Title: 40S ribosomal protein S23, putative (PF3D7_0306900), Plasmodium falciparum

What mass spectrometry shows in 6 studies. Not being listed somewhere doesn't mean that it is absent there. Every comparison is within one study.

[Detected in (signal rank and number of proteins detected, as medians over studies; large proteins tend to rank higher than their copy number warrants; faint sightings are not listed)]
cultured cells [rank 110 of 3800 (2 studies, 85 to 140)]
gametocytes [rank 150 of 4300 (1 study)]
asexual blood stage (Plasmodium falciparum with Homo sapiens) [rank 200 of 5900 (1 study)]
cultured cells (Plasmodium falciparum with Homo sapiens) [rank 270 of 2500 (1 study)]

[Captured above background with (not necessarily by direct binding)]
streptavidin pull-downs from Plasmodium falciparum NF54 gametocytes | Md1-TurboID with biotin vs untagged wild type | quantified only in Md1-TurboID +biotin (n=3)
streptavidin pull-downs from schizont-stage Plasmodium falciparum NF54 parasites cultured in human erythrocytes | PfSAMS-GFP-BirA pull-down vs wild-type NF54 control pull-down | 2.5× (n=3)